## Mus musculus Palld (Palladin) (entries 1 to 172 of 344)

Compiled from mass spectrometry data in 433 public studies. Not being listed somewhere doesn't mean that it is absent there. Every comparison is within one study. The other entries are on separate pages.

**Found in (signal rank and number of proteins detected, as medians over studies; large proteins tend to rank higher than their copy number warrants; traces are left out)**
* glomeruli [rank 160 of 9700 (1 study)]
* large intestine [rank 200 of 7300 (1 study)]
* small mesenteric artery [rank 89 of 1100 (1 study)]
* stomach [rank 290 of 7700 (3 studies, 220 to 580)]
* intestinal smooth muscle [rank 110 of 960 (1 study)]
* tenocytes [rank 280 of 6200 (1 study)]
* lung fibroblasts [rank 290 of 7100 (1 study)]
* MutuDC cells [rank 280 of 6400 (1 study)]
* podocytes [rank 270 of 5500 (2 studies, 110 to 440)]
* bEnd.3 cells [rank 280 of 5300 (2 studies, 240 to 320)]
* cecum [rank 260 of 4200 (1 study)]
* pericytes [rank 290 of 5000 (1 study)]
* superior mesenteric artery [rank 210 of 2400 (1 study)]
* MPC3 cells [rank 230 of 2500 (1 study)]
* nucleus pulposus [rank 320 of 4300 (1 study)]
* middle cerebral artery [rank 180 of 1100 (1 study)]
* skin fibroblasts [rank 450 of 5400 (1 study)]
* colon [rank 360 of 3300 (12 studies, middle half 290 to 600)]
* circle of Willis [rank 430 of 4000 (1 study)]
* kidney glomerulus [rank 650 of 8800 (1 study)]
* retinal progenitor cells [rank 480 of 4700 (1 study)]
* spinal cord neural stem cells [rank 530 of 5400 (1 study)]
* small intestine [rank 570 of 6000 (2 studies, 180 to 960)]
* calvarial osteoblasts [rank 560 of 4800 (1 study)]
* cortical astrocytes [rank 550 of 3900 (2 studies, 290 to 800)]
* colon (Mus musculus with Citrobacter rodentium) [rank 640 of 4700 (1 study)]
* intestine [rank 740 of 6000 (4 studies, 600 to 1400)]
* embryonic fibroblasts [rank 660 of 4800 (26 studies, middle half 370 to 1100)]
* cardiac endothelial cells [rank 450 of 2100 (1 study)]
* glomerulus [rank 640 of 4200 (5 studies, 510 to 2600)]
* aortic root [rank 500 of 2400 (1 study)]
* CLU177 cells [rank 670 of 4100 (1 study)]
* granulosa cells [rank 600 of 3200 (1 study)]
* fibroblasts [rank 870 of 6400 (2 studies, 520 to 1200)]
* ileum (Mus musculus with Schistosoma mansoni) [rank 360 of 1100 (1 study)]
* skin [rank 830 of 5500 (2 studies, 410 to 1200)]
* left atrium [rank 820 of 5300 (2 studies, 740 to 890)]
* embryo head [rank 980 of 7400 (1 study)]
* somites [rank 1000 of 7500 (1 study)]
* ileum [rank 470 of 1600 (3 studies, 380 to 1500)]
* anterior presomitic mesoderm [rank 1000 of 7500 (1 study)]
* right atrium [rank 910 of 5500 (2 studies, 890 to 940)]
* thoracic aorta [rank 1100 of 7900 (1 study)]
* cortical thymic epithelial cells [rank 670 of 2900 (1 study)]
* renal proximal tubule cells [rank 590 of 2000 (1 study)]
* heart [rank 810 of 3800 (30 studies, middle half 590 to 1200)]
* aorta [rank 780 of 3600 (5 studies, 650 to 1200)]
* TtT/GF cells [rank 580 of 2000 (1 study)]
* cardiomyocytes [rank 590 of 1800 (3 studies, 470 to 870)]
* diaphragm [rank 1100 of 6100 (1 study)]
* jejunum [rank 1000 of 5400 (3 studies, 390 to 1100)]
* right ventricle [rank 990 of 4800 (4 studies, 990 to 1000)]
* posterior presomitic mesoderm [rank 1200 of 7400 (1 study)]
* GT1-7 cells [rank 880 of 3700 (1 study)]
* forepaw [rank 850 of 3500 (1 study)]
* lung [rank 1000 of 5000 (19 studies, middle half 820 to 1500)]
* NIH-3T3 cells [rank 1000 of 4900 (7 studies, 790 to 3500)]
* spleen [rank 1300 of 7000 (10 studies, middle half 840 to 1800)]
* visceral adipose tissue [rank 1200 of 6300 (2 studies, 670 to 1700)]
* intestinal crypts [rank 950 of 3800 (2 studies, 440 to 1500)]
* left ventricle [rank 1100 of 4700 (6 studies, 640 to 1200)]
* mIMCD-3 cells [rank 1100 of 5100 (2 studies, 790 to 1400)]
* cecal submucosal edema [rank 710 of 2100 (1 study)]
* heart left ventricle [rank 940 of 3500 (6 studies, 290 to 1300)]
* distal colon [rank 1200 of 6000 (1 study)]
* lymph node fibroblastic reticular cells [rank 850 of 2800 (1 study)]
* epididymal white adipose tissue [rank 1100 of 4800 (5 studies, 790 to 2600)]
* gonadal adipose tissue [rank 1300 of 6400 (1 study)]
* muscle stem cells [rank 1300 of 5900 (2 studies, 1100 to 1500)]
* ovary [rank 1400 of 6900 (2 studies, 1100 to 1700)]
* Pfa1 cells [rank 1100 of 4100 (1 study)]
* subcutaneous adipose tissue [rank 1400 of 6200 (2 studies, 990 to 1800)]
* forebrain [rank 1600 of 7600 (1 study)]
* cortical cultures [rank 1200 of 4200 (1 study)]
* proximal colon [rank 1400 of 5900 (1 study)]
* reprogrammed hepatocytes [rank 1200 of 3800 (1 study)]
* tibialis anterior muscle [rank 1000 of 3000 (1 study)]
* C2C12 cells [rank 1500 of 6100 (2 studies, 1100 to 1800)]
* C2C12 myoblasts [rank 800 of 1700 (1 study)]
* sublingual gland [rank 1200 of 3900 (1 study)]
* gastrocnemius muscle [rank 1200 of 3400 (5 studies, 370 to 1900)]
* cardiac outflow tract [rank 1600 of 6200 (1 study)]
* abscess interface (Mus musculus with Staphylococcus aureus) [rank 960 of 2200 (1 study)]
* soleus muscle [rank 1400 of 4800 (5 studies, 910 to 1900)]
* cultured microglia [rank 1800 of 7000 (1 study)]
* head [rank 1600 of 5800 (1 study)]
* flexor digitorum brevis muscle [rank 860 of 1700 (1 study)]
* primary myoblasts [rank 1500 of 5000 (2 studies)]
* extensor digitorum longus muscle [rank 1200 of 3400 (2 studies, 900 to 1600)]
* hippocampal neurons [rank 1800 of 7300 (2 studies, 800 to 2800)]
* skeletal muscle [rank 1300 of 3700 (12 studies, middle half 1000 to 1800)]
* intestinal epithelial cells [rank 1800 of 7300 (1 study)]
* kidney abscess (Mus musculus with Staphylococcus aureus) [rank 990 of 2100 (1 study)]
* muscle-tendon junction [rank 1300 of 3400 (1 study)]
* paw skin [rank 1800 of 6900 (2 studies, 1600 to 2100)]
* cortico-hippocampal neurons [rank 1300 of 3800 (1 study)]
* primary hepatocytes [rank 1500 of 4900 (2 studies, 1500 to 1600)]
* kidney cortex [rank 930 of 1800 (1 study)]
* MEF cells [rank 1600 of 5100 (1 study)]
* heart infarct border zone [rank 1200 of 2900 (1 study)]
* thymus [rank 2100 of 7900 (2 studies, 2000 to 2100)]
* cortical cultures (Mus musculus with Human alphaherpesvirus 1) [rank 1500 of 4100 (1 study)]
* C2C12 myotubes [rank 1500 of 3800 (3 studies, 400 to 1800)]
* kidney [rank 1800 of 5700 (21 studies, middle half 1500 to 2200)]
* hepatocytes [rank 1800 of 5300 (4 studies, 1200 to 3300)]
* muscle [rank 1400 of 3500 (2 studies, 890 to 2000)]
* gonadal white adipocytes [rank 2100 of 7600 (1 study)]
* CGR8 cells [rank 1900 of 6000 (1 study)]
* small cell lung cancer cells [rank 1900 of 5700 (1 study)]
* neural progenitor cells [rank 1700 of 4600 (2 studies, 1500 to 1900)]
* submandibular gland [rank 1600 of 3900 (1 study)]
* tendon [rank 1500 of 3600 (1 study)]
* tail tendon [rank 1200 of 2300 (1 study)]
* kidney tubules [rank 2000 of 6100 (2 studies, 1800 to 2200)]
* quadriceps muscle [rank 1600 of 4000 (3 studies, 1100 to 2700)]
* prostate [rank 1500 of 3100 (2 studies, 1300 to 1700)]
* Hepa 1-6 cells [rank 2400 of 7800 (1 study)]
* pulmonary artery smooth muscle cells [rank 1300 of 2200 (1 study)]
* liver sinusoidal endothelial cells [rank 2300 of 6500 (1 study)]
* brain endothelial cells [rank 2000 of 4900 (4 studies, 1400 to 3900)]
* hepatoma cells [rank 2700 of 8600 (1 study)]
* liver endothelial cells [rank 1800 of 4100 (1 study)]
* sciatic nerve [rank 2300 of 6400 (5 studies, 1500 to 2600)]
* liver [rank 2200 of 5300 (66 studies, middle half 1800 to 2500)]
* E0771 cells [rank 2300 of 6000 (1 study)]
* Pfa1 embryonic fibroblasts [rank 1300 of 1900 (1 study)]
* embryonic cerebral cortex [rank 2400 of 6200 (2 studies, 1900 to 2900)]
* KP-1 cells [rank 1900 of 3600 (1 study)]
* 3T3-L1 adipocytes [rank 1700 of 3000 (1 study)]
* iKras PDAC cells [rank 2200 of 5100 (1 study)]
* lens [rank 1700 of 3100 (2 studies, 1600 to 1900)]
* bone marrow-derived macrophages [rank 2500 of 6400 (4 studies, 1200 to 3900)]
* gastric epithelial cells [rank 2100 of 4400 (1 study)]
* MH22a cells [rank 2500 of 6300 (1 study)]
* NCU10K cells [rank 1900 of 3600 (1 study)]
* neocortex [rank 2300 of 5100 (1 study)]
* intestinal organoids [rank 2200 of 4600 (1 study)]
* lens fiber cells [rank 1600 of 2400 (1 study)]
* brown adipose tissue [rank 2500 of 6000 (5 studies, 2300 to 3300)]
* pancreatic cancer cells [rank 2800 of 7100 (1 study)]
* astrocytes [rank 2700 of 6800 (2 studies, 1100 to 4300)]
* lung tumor [rank 2300 of 5000 (2 studies, 2000 to 2700)]
* J774A.1 cells [rank 2600 of 5900 (1 study)]
* cerebral microvessels [rank 1600 of 2300 (1 study)]
* spinal cord macrophages [rank 3100 of 8400 (1 study)]
* subcutaneous white adipose tissue [rank 2700 of 6100 (3 studies, 1300 to 3000)]
* lung adenocarcinoma cells [rank 2600 of 5500 (1 study)]
* adipose tissue [rank 2900 of 6500 (1 study)]
* bone marrow [rank 3200 of 7600 (2 studies, 2400 to 3900)]
* embryo [rank 2700 of 5400 (2 studies, 2600 to 2800)]
* neural stem cells [rank 2300 of 4000 (3 studies, 1100 to 2500)]
* cortical neurons [rank 3300 of 7700 (2 studies, 2400 to 4300)]
* colon epithelial cells [rank 2900 of 5800 (4 studies, 1400 to 3000)]
* microglia [rank 3300 of 7200 (4 studies, 1500 to 4300)]
* mesangial cells [rank 2300 of 3500 (1 study)]
* midbrain [rank 2800 of 5100 (1 study)]
* hippocampus [rank 3300 of 6700 (6 studies, 910 to 4200)]
* splenic red pulp macrophages [rank 3300 of 6400 (1 study)]
* neuroblastoma tumor [rank 3700 of 8200 (2 studies, 2700 to 4800)]
* pancreatic epithelial cells [rank 3100 of 5400 (1 study)]
* spinal cord [rank 3100 of 5200 (2 studies, 1500 to 4700)]
* kidney medullary cells [rank 2900 of 4200 (1 study)]
* embryonic stem cells [rank 3400 of 5600 (9 studies, middle half 2900 to 3800)]
* brain [rank 3900 of 7400 (9 studies, middle half 3700 to 5000)]
* MII oocytes [rank 3400 of 5200 (2 studies, 3300 to 3500)]
* retina [rank 4000 of 7300 (1 study)]
* peritoneal macrophages [rank 3900 of 6800 (1 study)]
* dorsal root ganglion [rank 4600 of 8800 (2 studies, 4400 to 4700)]
* mammary xenograft tumor (Homo sapiens with Mus musculus) [rank 4700 of 8100 (1 study)]
* spermatogonia [rank 4000 of 5900 (2 studies, 3200 to 4800)]
* colon epithelium (Mus musculus with Citrobacter rodentium) [rank 4100 of 6300 (1 study)]
* ML-1 cells [rank 4400 of 7000 (1 study)]